**Ixodes ricinus 60S ribosomal protein L40 (A0A0K8RBC3)**

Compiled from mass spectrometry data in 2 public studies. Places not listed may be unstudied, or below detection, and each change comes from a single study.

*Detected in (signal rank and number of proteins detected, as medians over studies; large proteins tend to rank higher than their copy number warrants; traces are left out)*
- midgut	no. 500 of 820 (1 study)

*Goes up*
- two days of feeding vs unfed — midgut of Ixodes ricinus nymphs — 6.2-fold (n=3)
- 1 day of feeding vs unfed — midgut of adult female Ixodes ricinus ticks — 1.8-fold (n=3)
- 3 days of feeding vs unfed — midgut of adult female Ixodes ricinus ticks — 3.7-fold (n=3)
- 6 days after detachment vs unfed — midgut of adult female Ixodes ricinus ticks — 5.5-fold (n=3)